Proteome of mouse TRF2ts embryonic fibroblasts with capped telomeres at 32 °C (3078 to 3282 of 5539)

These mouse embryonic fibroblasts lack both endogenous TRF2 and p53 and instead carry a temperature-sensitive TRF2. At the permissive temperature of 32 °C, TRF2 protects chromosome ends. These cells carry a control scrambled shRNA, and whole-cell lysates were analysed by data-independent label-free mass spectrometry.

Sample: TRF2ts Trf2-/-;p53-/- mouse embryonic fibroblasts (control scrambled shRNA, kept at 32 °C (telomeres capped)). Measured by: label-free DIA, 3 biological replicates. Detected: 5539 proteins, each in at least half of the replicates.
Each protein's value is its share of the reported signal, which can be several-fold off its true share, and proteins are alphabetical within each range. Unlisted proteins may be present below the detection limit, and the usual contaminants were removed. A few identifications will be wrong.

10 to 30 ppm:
gene,protein
Abcb1b,ATP-dependent translocase ABCB1
Abitram,Protein Abitram
Adat2,tRNA-specific adenosine deaminase 2
Add3,Gamma-adducin
Agap3,"Arf-GAP with GTPase, ANK repeat and PH domain-containing protein 3"
Aida,"Axin interactor, dorsalization-associated protein"
Alad,Delta-aminolevulinic acid dehydratase
Ambra1,Activating molecule in BECN1-regulated autophagy protein 1
Ankfy1,Rabankyrin-5
Apeh,Acylamino-acid-releasing enzyme
Aqr,RNA helicase aquarius
Armcx2,Armadillo repeat-containing X-linked protein 2
Arpc5l,Actin-related protein 2/3 complex subunit 5-like protein
Atf7ip,Activating transcription factor 7-interacting protein 1
Atp5mj,"ATP synthase F(0) complex subunit j, mitochondrial"
Aup1,Lipid droplet-regulating VLDL assembly factor AUP1
Aven,Cell death regulator Aven
Bcl7b,B-cell CLL/lymphoma 7 protein family member B
Bltp3b,Bridge-like lipid transfer protein family member 3B
Cactin,Splicing factor Cactin
Calcoco1,Calcium-binding and coiled-coil domain-containing protein 1
Camk2g,Calcium/calmodulin-dependent protein kinase type II subunit gamma
Carnmt1,Carnosine N-methyltransferase
Casp8,Caspase-8
Cbl,E3 ubiquitin-protein ligase CBL
Cbll1,E3 ubiquitin-protein ligase Hakai
Ccdc50,Coiled-coil domain-containing protein 50
Ccnt1,Cyclin-T1
Cdc26,Anaphase-promoting complex subunit CDC26
Cdc34,Ubiquitin-conjugating enzyme E2 R1
Cdc42ep3,Cdc42 effector protein 3
Cetn2,Centrin-2
Cgnl1,Cingulin-like protein 1
Chmp6,Charged multivesicular body protein 6
Ckap2l,Cytoskeleton-associated protein 2-like
Clpb,Mitochondrial disaggregase
Crtap,Cartilage-associated protein
Ctnnbl1,Beta-catenin-like protein 1
Ctu1,Cytoplasmic tRNA 2-thiolation protein 1
Cul7,Cullin-7
Cwc27,Spliceosome-associated protein CWC27 homolog
Cwf19l1,CWF19-like protein 1
Dbt,"Lipoamide acyltransferase component of branched-chain alpha-keto acid dehydrogenase complex, mitochondrial"
Ddx50,ATP-dependent RNA helicase DDX50
Dph2,2-(3-amino-3-carboxypropyl)histidine synthase subunit 2
Dpm3,Dolichol-phosphate mannosyltransferase subunit 3
Ecd,Protein ecdysoneless homolog
Edc3,Enhancer of mRNA-decapping protein 3
Egln1,Egl nine homolog 1
Ehbp1l1,EH domain-binding protein 1-like protein 1
Ell,RNA polymerase II elongation factor ELL
Elp2,Elongator complex protein 2
Eml3,Echinoderm microtubule-associated protein-like 3
Epm2aip1,EPM2A-interacting protein 1
Exoc1,Exocyst complex component 1
Exosc3,Exosome complex component RRP40
Fads1,Acyl-CoA (8-3)-desaturase
Faim,Fas apoptotic inhibitory molecule 1
Fbxw8,F-box/WD repeat-containing protein 8
Fnbp4,Formin-binding protein 4
Foxk1,Forkhead box protein K1
Gga2,ADP-ribosylation factor-binding protein GGA2
Gle1,mRNA export factor GLE1
Gopc,Golgi-associated PDZ and coiled-coil motif-containing protein
Gosr2,Golgi SNAP receptor complex member 2
Gpatch11,G patch domain-containing protein 11
Gphn,Gephyrin
Gps2,G protein pathway suppressor 2
Grcc10,Protein C10
Gtf2a2,Transcription initiation factor IIA subunit 2
Hbs1l,HBS1-like protein
Hebp1,Heme-binding protein 1
Ift22,Intraflagellar transport protein 22 homolog
Ilvbl,2-hydroxyacyl-CoA lyase 2
Ipo9,Importin-9
Irgm1,Immunity-related GTPase family M protein 1
Jun,Transcription factor Jun
Klc4,Kinesin light chain 4
Kri1,Protein KRI1 homolog
Lrp10,Low-density lipoprotein receptor-related protein 10
Lsm2,U6 snRNA-associated Sm-like protein LSm2
Ly75,Lymphocyte antigen 75
Macf1,"Microtubule-actin cross-linking factor 1, isoforms 1/2/3/4"
Mad2l1,Mitotic spindle assembly checkpoint protein MAD2A
Maged1,Melanoma-associated antigen D1
Malt1,Mucosa-associated lymphoid tissue lymphoma translocation protein 1 homolog
Man2b1,Lysosomal alpha-mannosidase
Marchf5,E3 ubiquitin-protein ligase MARCHF5
Mbd2,Methyl-CpG-binding domain protein 2
Mccc1,"Methylcrotonoyl-CoA carboxylase subunit alpha, mitochondrial"
Med10,Mediator of RNA polymerase II transcription subunit 10
Med14,Mediator of RNA polymerase II transcription subunit 14
Med17,Mediator of RNA polymerase II transcription subunit 17
Med8,Mediator of RNA polymerase II transcription subunit 8
Mex3d,RNA-binding protein MEX3D
Mnt,Max-binding protein MNT
Morc2a,ATPase MORC2A
Morc3,MORC family CW-type zinc finger protein 3
Mrpl14,Large ribosomal subunit protein uL14m
Mrpl39,Large ribosomal subunit protein mL39
Mrpl47,Large ribosomal subunit protein uL29m
Myo6,Unconventional myosin-VI
Naa35,"N-alpha-acetyltransferase 35, NatC auxiliary subunit"
Ncam1,Neural cell adhesion molecule 1
Ncbp3,Nuclear cap-binding protein subunit 3
Ncor2,Nuclear receptor corepressor 2
Ndufa13,NADH dehydrogenase [ubiquinone] 1 alpha subcomplex subunit 13
Ndufaf2,NADH dehydrogenase [ubiquinone] 1 alpha subcomplex assembly factor 2
Nexn,Nexilin
Nfkbib,NF-kappa-B inhibitor beta
Nfs1,Cysteine desulfurase
Nsrp1,Nuclear speckle splicing regulatory protein 1
Nt5c3a,Cytosolic 5'-nucleotidase 3A
Nt5dc1,5'-nucleotidase domain-containing protein 1
Nub1,NEDD8 ultimate buster 1
Nudt4,Diphosphoinositol polyphosphate phosphohydrolase 2
Nuf2,Kinetochore protein Nuf2
Nup42,Nucleoporin NUP42
Nup43,Nucleoporin Nup43
Paat,ATPase PAAT
Pacs1,Phosphofurin acidic cluster sorting protein 1
Pals2,Protein PALS2
Pcyt2,Ethanolamine-phosphate cytidylyltransferase
Peak1,Inactive tyrosine-protein kinase PEAK1
Pelo,Protein pelota homolog
Phip,PH-interacting protein
Phrf1,PHD and RING finger domain-containing protein 1
Plaur,Urokinase plasminogen activator surface receptor
Plxna1,Plexin-A1
Pml,Protein PML
Pold2,DNA polymerase delta subunit 2
Polr3f,DNA-directed RNA polymerase III subunit RPC6
Polr3k,DNA-directed RNA polymerase III subunit RPC10
Pou6f2,"POU domain, class 6, transcription factor 2"
Ppip5k2,Inositol hexakisphosphate and diphosphoinositol-pentakisphosphate kinase 2
Ppm1a,Protein phosphatase 1A
Ppm1f,Protein phosphatase 1F
Prp4k,Serine/threonine-protein kinase PRP4 homolog
Prpf18,Pre-mRNA-splicing factor 18
Prpf38b,Pre-mRNA-splicing factor 38B
Prune1,Exopolyphosphatase PRUNE1
Ptk2,Focal adhesion kinase 1
Ptpn1,Tyrosine-protein phosphatase non-receptor type 1
Ptrh1,Probable peptidyl-tRNA hydrolase
Qtrt2,Queuine tRNA-ribosyltransferase accessory subunit 2
R3hcc1,R3H and coiled-coil domain-containing protein 1
Rab31,Ras-related protein Rab-31
Rab3ip,Rab-3A-interacting protein
Ralgapb,Ral GTPase-activating protein subunit beta
Rbm12b2/Rbm12b1,RNA-binding protein 12B-B
Rbm4/Rbm4b,RNA-binding protein 4
Rbm5,RNA-binding protein 5
Recql5,ATP-dependent DNA helicase Q5
Rpp38,Ribonuclease P protein subunit p38
Rps6kb1,Ribosomal protein S6 kinase beta-1
Rsbn1,Lysine-specific demethylase 9
Rsrc1,Serine/Arginine-related protein 53
Samd4a,Protein Smaug homolog 1
Sap30bp,SAP30-binding protein
Scaf4,SR-related and CTD-associated factor 4
Sco2,"Protein SCO2 homolog, mitochondrial"
Scrn2,Secernin-2
Scyl2,SCY1-like protein 2
Sdc2,Syndecan-2
Sdf2,Stromal cell-derived factor 2
Sdf4,45 kDa calcium-binding protein
Sel1l,Protein sel-1 homolog 1
Setd1a,Histone-lysine N-methyltransferase SETD1A
Sgcd,Delta-sarcoglycan
Sgo1,Shugoshin 1
Shq1,Protein SHQ1 homolog
Slco2a1,Solute carrier organic anion transporter family member 2A1
Spc25,Kinetochore protein Spc25
Spout1,28S rRNA (uridine-N(3))-methyltransferase
Srbd1,S1 RNA-binding domain-containing protein 1
Ssr4,Translocon-associated protein subunit delta
Steap3,Metalloreductase STEAP3
Stx5,Syntaxin-5
Stx8,Syntaxin-8
Suds3,Sin3 histone deacetylase corepressor complex component SDS3
Tacc2,Transforming acidic coiled-coil-containing protein 2
Taco1,Translational activator of cytochrome c oxidase 1
Tarbp2,RISC-loading complex subunit TARBP2
Tbl3,Transducin beta-like protein 3
Thyn1,Thymocyte nuclear protein 1
Tipin,TIMELESS-interacting protein
Tk1,"Thymidine kinase, cytosolic"
Tmx3,Protein disulfide-isomerase TMX3
Txnrd3,Thioredoxin reductase 3
Ube2b,Ubiquitin-conjugating enzyme E2 B
Ube3c,Ubiquitin-protein ligase E3C
Ufc1,Ubiquitin-fold modifier-conjugating enzyme 1
Ufl1,E3 UFM1-protein ligase 1
Uggt1,UDP-glucose:glycoprotein glucosyltransferase 1
Uprt,Uracil phosphoribosyltransferase homolog
Usp3,Ubiquitin carboxyl-terminal hydrolase 3
Vrk2,Serine/threonine-protein kinase VRK2
Wdr5,WD repeat-containing protein 5
Xab2,Pre-mRNA-splicing factor SYF1
Xrcc1,DNA repair protein XRCC1
Xrcc5,X-ray repair cross-complementing protein 5
Xrn1,5'-3' exoribonuclease 1
Zc3h14,Zinc finger CCCH domain-containing protein 14
Znf428,Zinc finger protein 428
Znhit2,Zinc finger HIT domain-containing protein 2